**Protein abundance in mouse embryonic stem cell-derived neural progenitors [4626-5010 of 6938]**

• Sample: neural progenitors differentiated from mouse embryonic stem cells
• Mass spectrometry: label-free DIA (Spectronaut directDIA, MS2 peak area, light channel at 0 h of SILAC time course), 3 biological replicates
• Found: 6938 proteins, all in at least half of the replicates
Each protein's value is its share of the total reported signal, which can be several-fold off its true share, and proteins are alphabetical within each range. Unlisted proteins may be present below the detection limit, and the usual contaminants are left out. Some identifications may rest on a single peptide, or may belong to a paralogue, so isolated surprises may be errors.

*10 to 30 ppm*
• Aagab (Alpha- and gamma-adaptin-binding protein p34)
• Aamdc (Mth938 domain-containing protein)
• Abcb1b (ATP-dependent translocase ABCB1)
• Abl1 (Tyrosine-protein kinase ABL1)
• Acad11 (Acyl-CoA dehydrogenase family member 11)
• Acd (Adrenocortical dysplasia protein)
• Adat1 (tRNA-specific adenosine deaminase 1)
• Agpat4 (1-acyl-sn-glycerol-3-phosphate acyltransferase delta)
• Aida (Axin interactor, dorsalization-associated protein)
• Aldh1l1 (Cytosolic 10-formyltetrahydrofolate dehydrogenase)
• Alkbh3 (Alpha-ketoglutarate-dependent dioxygenase alkB homolog 3)
• Aplf (Aprataxin and PNK-like factor)
• Arap1 (Arf-GAP with Rho-GAP domain, ANK repeat and PH domain-containing protein 1)
• Arfgef1 (Brefeldin A-inhibited guanine nucleotide-exchange protein 1)
• Arhgap12 (Rho GTPase-activating protein 12)
• Armh3 (Armadillo-like helical domain-containing protein 3)
• Arnt (Aryl hydrocarbon receptor nuclear translocator)
• Atg101 (Autophagy-related protein 101)
• Atg16l1 (Autophagy-related protein 16-1)
• Atg4b (Cysteine protease ATG4B)
• Atl1 (Atlastin-1)
• Atp6v0a2 (V-type proton ATPase 116 kDa subunit a 2)
• Atr (Serine/threonine-protein kinase ATR)
• Atraid (All-trans retinoic acid-induced differentiation factor)
• Atxn3 (Ataxin-3)
• Auts2 (Autism susceptibility gene 2 protein homolog)
• B9d1 (B9 domain-containing protein 1)
• Bap1 (Ubiquitin carboxyl-terminal hydrolase BAP1)
• Bard1 (BRCA1-associated RING domain protein 1)
• Bbc3 (Bcl-2-binding component 3)
• Bbx (HMG box transcription factor BBX)
• Bcar1 (Breast cancer anti-estrogen resistance protein 1)
• Bckdk (Branched-chain alpha-ketoacid dehydrogenase kinase)
• Bcr (Breakpoint cluster region protein)
• Bet1l (BET1-like protein)
• Bloc1s3 (Biogenesis of lysosome-related organelles complex 1 subunit 3)
• Brd9 (Bromodomain-containing protein 9)
• Bst2 (Bone marrow stromal antigen 2)
• Btbd17 (BTB/POZ domain-containing protein 17)
• Carmil1 (F-actin-uncapping protein LRRC16A)
• Casc3 (Protein CASC3)
• Casp6 (Caspase-6)
• Casp9 (Caspase-9)
• Cast (Calpastatin)
• Ccdc85c (Coiled-coil domain-containing protein 85C)
• Ccnl2 (Cyclin-L2)
• Cd47 (Leukocyte surface antigen CD47)
• Cd63 (CD63 antigen)
• Cdkn1c (Cyclin-dependent kinase inhibitor 1C)
• Cenpt (Centromere protein T)
• Cenpw (Centromere protein W)
• Chchd1 (Small ribosomal subunit protein mS37)
• Chid1 (Chitinase domain-containing protein 1)
• Churc1 (Protein Churchill)
• Cir1 (Corepressor interacting with RBPJ 1)
• Cks2 (Cyclin-dependent kinases regulatory subunit 2)
• Clcn6 (H(+)/Cl(-) exchange transporter 6)
• Cmtr2 (Cap-specific mRNA (nucleoside-2'-O-)-methyltransferase 2)
• Cnot6 (CCR4-NOT transcription complex subunit 6)
• Cntfr (Ciliary neurotrophic factor receptor subunit alpha)
• Cog3 (Conserved oligomeric Golgi complex subunit 3)
• Cox16 (Cytochrome c oxidase assembly protein COX16 homolog, mitochondrial)
• Cpne2 (Copine-2)
• Cpsf4 (Cleavage and polyadenylation specificity factor subunit 4)
• Crtap (Cartilage-associated protein)
• Cutc (Copper homeostasis protein cutC homolog)
• Cux1 (Protein CASP)
• Cybc1 (Cytochrome b-245 chaperone 1)
• Cyth1 (Cytohesin-1)
• D3Ertd751e (UPF0462 protein C4orf33 homolog)
• Dab2 (Disabled homolog 2)
• Dapk1 (Death-associated protein kinase 1)
• Dapk3 (Death-associated protein kinase 3)
• Dcp2 (m7GpppN-mRNA hydrolase)
• Ddt (D-dopachrome decarboxylase)
• Ddx11 (ATP-dependent DNA helicase DDX11)
• Ddx59 (Probable ATP-dependent RNA helicase DDX59)
• Dennd4c (DENN domain-containing protein 4C)
• Dennd5b (DENN domain-containing protein 5B)
• Derl2 (Derlin-2)
• Dffa (DNA fragmentation factor subunit alpha)
• Dgkz (Diacylglycerol kinase zeta)
• Dguok (Deoxyguanosine kinase, mitochondrial)
• Dhrs7 (Dehydrogenase/reductase SDR family member 7)
• Dhtkd1 (2-oxoadipate dehydrogenase complex component E1)
• Dnajc1 (DnaJ homolog subfamily C member 1)
• Dph6 (Diphthine--ammonia ligase)
• Dpy19l1 (Protein C-mannosyl-transferase DPY19L1)
• Drosha (Ribonuclease 3)
• Dtl (Denticleless protein homolog)
• Dvl3 (Segment polarity protein dishevelled homolog DVL-3)
• Dym (Dymeclin)
• Dync2li1 (Cytoplasmic dynein 2 light intermediate chain 1)
• Dzip3 (E3 ubiquitin-protein ligase DZIP3)
• Eef2k (Eukaryotic elongation factor 2 kinase)
• Efs (Embryonal Fyn-associated substrate)
• Elof1 (Transcription elongation factor 1 homolog)
• Ercc1 (DNA excision repair protein ERCC-1)
• Erf (ETS domain-containing transcription factor ERF)
• Esco2 (N-acetyltransferase ESCO2)
• Etnk1 (Ethanolamine kinase 1)
• Exoc6b (Exocyst complex component 6B)
• Exog (Nuclease EXOG, mitochondrial)
• Fahd2a (Oxaloacetate tautomerase Fahd2a, mitochondrial)
• Fam118a (Protein FAM118A)
• Fam3a (Protein FAM3A)
• Fastkd5 (FAST kinase domain-containing protein 5, mitochondrial)
• Fbxo3 (F-box only protein 3)
• Fbxo38 (F-box only protein 38)
• Fbxw8 (F-box/WD repeat-containing protein 8)
• Fech (Ferrochelatase, mitochondrial)
• Fgfr3 (Fibroblast growth factor receptor 3)
• Fhip1b (FHF complex subunit HOOK-interacting protein 1B)
• Flcn (Folliculin)
• Fmc1 (Protein FMC1 homolog)
• Foxred1 (FAD-dependent oxidoreductase domain-containing protein 1)
• Fstl1 (Follistatin-related protein 1)
• Gan (Gigaxonin)
• Gbe1 (1,4-alpha-glucan-branching enzyme)
• Gcfc2 (Intron Large complex component GCFC2)
• Gemin8 (Gem-associated protein 8)
• Ggps1 (Geranylgeranyl pyrophosphate synthase)
• Gid8 (Glucose-induced degradation protein 8 homolog)
• Golga4 (Golgin subfamily A member 4)
• Gon4l (GON-4-like protein)
• Gpx8 (Probable glutathione peroxidase 8)
• Grk6 (G protein-coupled receptor kinase 6)
• Grn (Progranulin)
• Gulp1 (PTB domain-containing engulfment adapter protein 1)
• Haus3 (HAUS augmin-like complex subunit 3)
• Hic2 (Hypermethylated in cancer 2 protein)
• Hint3 (Adenosine 5'-monophosphoramidase HINT3)
• Hjurp (Holliday junction recognition protein)
• Hmces (Abasic site processing protein HMCES)
• Hmg20b (SWI/SNF-related matrix-associated actin-dependent regulator of chromatin subfamily E member 1-related)
• Hook1 (Protein Hook homolog 1)
• Hoxd4 (Homeobox protein Hox-D4)
• Hykk (Hydroxylysine kinase)
• Iap (IgE-binding protein)
• Ice2 (Little elongation complex subunit 2)
• Ift140 (Intraflagellar transport protein 140 homolog)
• Ift25 (Intraflagellar transport protein 25 homolog)
• Ift43 (Intraflagellar transport protein 43 homolog)
• Ift74 (Intraflagellar transport protein 74 homolog)
• Inip (SOSS complex subunit C)
• Inpp5f (Phosphatidylinositide phosphatase SAC2)
• Insr (Insulin receptor)
• Ints15 (Integrator complex subunit 15)
• Irf2bpl (Probable E3 ubiquitin-protein ligase IRF2BPL)
• Irf3 (Interferon regulatory factor 3)
• Itga5 (Integrin alpha-5)
• Itgav (Integrin alpha-V)
• Kansl1 (KAT8 regulatory NSL complex subunit 1)
• Kat6b (Histone acetyltransferase KAT6B)
• Katnb1 (Katanin p80 WD40 repeat-containing subunit B1)
• Kdm2a (Lysine-specific demethylase 2A)
• Kiaa0319l (Dyslexia-associated protein KIAA0319-like protein)
• Kras (GTPase KRas)
• Kyat3 (Kynurenine--oxoglutarate transaminase 3)
• L1td1 (LINE-1 type transposase domain-containing protein 1)
• Lars2 (Probable leucine--tRNA ligase, mitochondrial)
• Lmna (Prelamin-A/C)
• Lrch1 (Leucine-rich repeat and calponin homology domain-containing protein 1)
• Ly75 (Lymphocyte antigen 75)
• Lyrm2 (LYR motif-containing protein 2)
• Mageh1 (Melanoma-associated antigen H1)
• Man2b2 (Epididymis-specific alpha-mannosidase)
• Map2 (Microtubule-associated protein 2)
• Mars2 (Methionine--tRNA ligase, mitochondrial)
• Mbtd1 (MBT domain-containing protein 1)
• Mcfd2 (Multiple coagulation factor deficiency protein 2 homolog)
• Meak7 (MTOR-associated protein MEAK7)
• Med31 (Mediator of RNA polymerase II transcription subunit 31)
• Med7 (Mediator of RNA polymerase II transcription subunit 7)
• Meis1 (Homeobox protein Meis1)
• Mff (Mitochondrial fission factor)
• Mgst3 (Glutathione S-transferase 3, mitochondrial)
• Mib1 (E3 ubiquitin-protein ligase MIB1)
• Mindy3 (Ubiquitin carboxyl-terminal hydrolase MINDY-3)
• Mms22l (Protein MMS22-like)
• Mob3a (MOB kinase activator 3A)
• Mospd1 (Motile sperm domain-containing protein 1)
• Mpg (DNA-3-methyladenine glycosylase)
• Mpnd (MPN domain-containing protein)
• Mpp7 (MAGUK p55 subfamily member 7)
• Mrm2 (rRNA methyltransferase 2, mitochondrial)
• Mrpl30 (Large ribosomal subunit protein uL30m)
• Mrpl48 (Large ribosomal subunit protein mL48)
• Mt-Cyb (Cytochrome b)
• Mtfr1l (Mitochondrial fission regulator 1-like)
• Mtg1 (Mitochondrial ribosome-associated GTPase 1)
• Mtrr (Methionine synthase reductase)
• Mttp (Microsomal triglyceride transfer protein large subunit)
• Myo6 (Unconventional myosin-VI)
• Nanp (N-acylneuraminate-9-phosphatase)
• Nat9 (Alpha/beta-tubulin-N-acetyltransferase 9)
• Nav1 (Neuron navigator 1)
• Nck2 (Cytoplasmic protein NCK2)
• Ncoa2 (Nuclear receptor coactivator 2)
• Ncoa3 (Nuclear receptor coactivator 3)
• Ndufaf5 (Arginine-hydroxylase NDUFAF5, mitochondrial)
• Nek7 (Serine/threonine-protein kinase Nek7)
• Net1 (Neuroepithelial cell-transforming gene 1 protein)
• Nfkb1 (Nuclear factor NF-kappa-B p105 subunit)
• Nfkb2 (Nuclear factor NF-kappa-B p100 subunit)
• Nfx1 (Transcriptional repressor NF-X1)
• Nme6 (Nucleoside diphosphate kinase 6)
• Nmnat1 (Nicotinamide/nicotinic acid mononucleotide adenylyltransferase 1)
• Nr1d1 (Nuclear receptor subfamily 1 group D member 1)
• Nradd (Death domain-containing membrane protein NRADD)
• Nsmce1 (Non-structural maintenance of chromosomes element 1 homolog)
• Nsun4 (5-cytosine rRNA methyltransferase NSUN4)
• Nt5dc1 (5'-nucleotidase domain-containing protein 1)
• Ntpcr (Cancer-related nucleoside-triphosphatase homolog)
• Nudt16 (U8 snoRNA-decapping enzyme)
• Nudt7 (Peroxisomal coenzyme A diphosphatase NUDT7)
• Numbl (Numb-like protein)
• Odr4 (Protein odr-4 homolog)
• Otud5 (OTU domain-containing protein 5)
• Paat (ATPase PAAT)
• Pafah2 (Platelet-activating factor acetylhydrolase 2, cytoplasmic)
• Paip2b (Polyadenylate-binding protein-interacting protein 2B)
• Pank4 (4'-phosphopantetheine phosphatase)
• Paxip1 (PAX-interacting protein 1)
• Pcgf2 (Polycomb group RING finger protein 2)
• Pde12 (2',5'-phosphodiesterase 12)
• Pde5a (cGMP-specific 3',5'-cyclic phosphodiesterase)
• Pdzd8 (PDZ domain-containing protein 8)
• Pex1 (Peroxisomal ATPase PEX1)
• Pex10 (Peroxisome biogenesis factor 10)
• Phf20l1 (PHD finger protein 20-like protein 1)
• Phf8 (Histone lysine demethylase PHF8)
• Phlda3 (Pleckstrin homology-like domain family A member 3)
• Phldb1 (Pleckstrin homology-like domain family B member 1)
• Phyh (Phytanoyl-CoA dioxygenase, peroxisomal)
• Pigk (GPI-anchor transamidase)
• Pip4p1 (Type 1 phosphatidylinositol 4,5-bisphosphate 4-phosphatase)
• Pip5k1a (Phosphatidylinositol 4-phosphate 5-kinase type-1 alpha)
• Pknox2 (Homeobox protein PKNOX2)
• Plat (Tissue-type plasminogen activator)
• Pms2 (Mismatch repair endonuclease PMS2)
• Polr3b (DNA-directed RNA polymerase III subunit RPC2)
• Pou3f2 (POU domain, class 3, transcription factor 2)
• Ppp3r1 (Calcineurin subunit B type 1)
• Prepl (Prolyl endopeptidase-like)
• Prodh (Proline dehydrogenase 1, mitochondrial)
• Prpf18 (Pre-mRNA-splicing factor 18)
• Prpf38b (Pre-mRNA-splicing factor 38B)
• Prpf40b (Pre-mRNA-processing factor 40 homolog B)
• Pten (Phosphatidylinositol 3,4,5-trisphosphate 3-phosphatase and dual-specificity protein phosphatase PTEN)
• Ptges2 (Prostaglandin E synthase 2)
• Ptpn13 (Tyrosine-protein phosphatase non-receptor type 13)
• Ptpn14 (Tyrosine-protein phosphatase non-receptor type 14)
• Pus3 (tRNA pseudouridine(38/39) synthase)
• Pus7l (Pseudouridylate synthase PUS7L)
• Q8WUR0 (Protein C19orf12 homolog)
• Qsox2 (Sulfhydryl oxidase 2)
• Rab2b (Ras-related protein Rab-2B)
• Rabepk (Rab9 effector protein with kelch motifs)
• Rad51c (DNA repair protein RAD51 homolog 3)
• Rad54l2 (Helicase ARIP4)
• Ranbp10 (Ran-binding protein 10)
• Rasa3 (Ras GTPase-activating protein 3)
• Rbmx (RNA-binding motif protein, X chromosome)
• Reep4 (Receptor expression-enhancing protein 4)
• Relch (RAB11-binding protein RELCH)
• Ric1 (Guanine nucleotide exchange factor subunit RIC1)
• Rlim (E3 ubiquitin-protein ligase RLIM)
• Rmi2 (RecQ-mediated genome instability protein 2)
• Rnf4 (E3 ubiquitin-protein ligase RNF4)
• Rsbn1 (Lysine-specific demethylase 9)
• Rtn1 (Reticulon-1)
• Sbf1 (Myotubularin-related protein 5)
• Sbno2 (Protein strawberry notch homolog 2)
• Scamp2 (Secretory carrier-associated membrane protein 2)
• Sdf4 (45 kDa calcium-binding protein)
• Sel1l (Protein sel-1 homolog 1)
• Selenon (Selenoprotein N)
• Selenow (Selenoprotein W)
• Senp6 (Sentrin-specific protease 6)
• Serinc1 (Serine incorporator 1)
• Serpine2 (Glia-derived nexin)
• Setd6 (N-lysine methyltransferase SETD6)
• Sgf29 (SAGA-associated factor 29)
• Shcbp1 (SHC SH2 domain-binding protein 1)
• Sil1 (Nucleotide exchange factor SIL1)
• Sirt6 (NAD-dependent protein deacylase sirtuin-6)
• Siva1 (Apoptosis regulatory protein Siva)
• Slc12a9 (Solute carrier family 12 member 9)
• Slc25a30 (Kidney mitochondrial carrier protein 1)
• Slc35f6 (Solute carrier family 35 member F6)
• Slc39a14 (Metal cation symporter ZIP14)
• Smg5 (Nonsense-mediated mRNA decay factor SMG5)
• Smg8 (Nonsense-mediated mRNA decay factor SMG8)
• Smim12 (Small integral membrane protein 12)
• Snap25 (Synaptosomal-associated protein 25)
• Snx30 (Sorting nexin-30)
• Sox1 (Transcription factor SOX-1)
• Sp3 (Transcription factor Sp3)
• Specc1l (Cytospin-A)
• Spg7 (Mitochondrial inner membrane m-AAA protease component paraplegin)
• Sppl2a (Signal peptide peptidase-like 2A)
• Srxn1 (Sulfiredoxin-1)
• Stard3nl (STARD3 N-terminal-like protein)
• Stard5 (StAR-related lipid transfer protein 5)
• Stat3 (Signal transducer and activator of transcription 3)
• Stim1 (Stromal interaction molecule 1)
• Stx6 (Syntaxin-6)
• Sumo3 (Small ubiquitin-related modifier 3)
• Sun1 (SUN domain-containing protein 1)
• Sun2 (SUN domain-containing protein 2)
• Suox (Sulfite oxidase, mitochondrial)
• Supt7l (STAGA complex 65 subunit gamma)
• Syne2 (Nesprin-2)
• Syvn1 (E3 ubiquitin-protein ligase synoviolin)
• Taf10 (Transcription initiation factor TFIID subunit 10)
• Taf1c (TATA box-binding protein-associated factor RNA polymerase I subunit C)
• Taf2 (Transcription initiation factor TFIID subunit 2)
• Taf6 (Transcription initiation factor TFIID subunit 6)
• Tbc1d23 (TBC1 domain family member 23)
• Tbc1d5 (TBC1 domain family member 5)
• Tbc1d9b (TBC1 domain family member 9B)
• Tcf7 (Transcription factor 7)
• Tgfbr1 (TGF-beta receptor type-1)
• Thtpa (Thiamine-triphosphatase)
• Timm17a (Mitochondrial import inner membrane translocase subunit Tim17-A)
• Timm29 (Mitochondrial import inner membrane translocase subunit Tim29)
• Tktl1 (Transketolase-like protein 1)
• Tm7sf3 (Transmembrane 7 superfamily member 3)
• Tmem120a (Transmembrane protein 120A)
• Tmem165 (Putative divalent cation/proton antiporter TMEM165)
• Tmem179b (Transmembrane protein 179B)
• Tmem18 (Transmembrane protein 18)
• Tmem231 (Transmembrane protein 231)
• Tmem47 (Transmembrane protein 47)
• Tmem50a (Transmembrane protein 50A)
• Tmub1 (Transmembrane and ubiquitin-like domain-containing protein 1)
• Tnrc6a (Trinucleotide repeat-containing gene 6A protein)
• Tor1b (Torsin-1B)
• Tor3a (Torsin-3A)
• Tradd (Tumor necrosis factor receptor type 1-associated DEATH domain protein)
• Traf4 (TNF receptor-associated factor 4)
• Trim27 (Zinc finger protein RFP)
• Trim56 (E3 ubiquitin-protein ligase TRIM56)
• Trip4 (Activating signal cointegrator 1)
• Trmt11 (tRNA (guanine(10)-N(2))-methyltransferase TRMT11)
• Tsc2 (Tuberin)
• Tsr3 (18S rRNA aminocarboxypropyltransferase)
• Ttc21b (Tetratricopeptide repeat protein 21B)
• Ttf1 (Transcription termination factor 1)
• Ttk (Dual specificity protein kinase TTK)
• Ttyh3 (Protein tweety homolog 3)
• Tubb4a (Tubulin beta-4A chain)
• Tulp3 (Tubby-related protein 3)
• Tusc3 (Dolichyl-diphosphooligosaccharide--protein glycosyltransferase subunit TUSC3)
• Uap1 (UDP-N-acetylhexosamine pyrophosphorylase)
• Ube2f (NEDD8-conjugating enzyme UBE2F)
• Ubl3 (Ubiquitin-like protein 3)
• Ubr1 (E3 ubiquitin-protein ligase UBR1)
• Ubtd2 (Ubiquitin domain-containing protein 2)
• Unkl (Putative E3 ubiquitin-protein ligase UNKL)
• Usb1 (U6 snRNA phosphodiesterase 1)
• Usf1 (Upstream stimulatory factor 1)
• Usp42 (Ubiquitin carboxyl-terminal hydrolase 42)
• Usp46 (Ubiquitin carboxyl-terminal hydrolase 46)
• Vangl2 (Vang-like protein 2)
• Vkorc1 (Vitamin K epoxide reductase complex subunit 1)
• Vps37b (Vacuolar protein sorting-associated protein 37B)
• Vps37c (Vacuolar protein sorting-associated protein 37C)
• Vps39 (Vam6/Vps39-like protein)
• Wac (WW domain-containing adapter protein with coiled-coil)
• Wbp4 (WW domain-binding protein 4)
• Wdr35 (WD repeat-containing protein 35)
• Wfs1 (Wolframin)
• Wwox (WW domain-containing oxidoreductase)
• Xpo6 (Exportin-6)
• Xylb (Xylulose kinase)
• Yipf5 (Protein YIPF5)
• Zcchc9 (Zinc finger CCHC domain-containing protein 9)
• Zfyve19 (Abscission/NoCut checkpoint regulator)
• Zgpat (Zinc finger CCCH-type with G patch domain-containing protein)
• Zmat3 (Zinc finger matrin-type protein 3)
• Znf106 (Zinc finger protein 106)
• Znf250 (Zinc finger protein 250)
• Znf592 (Zinc finger protein 592)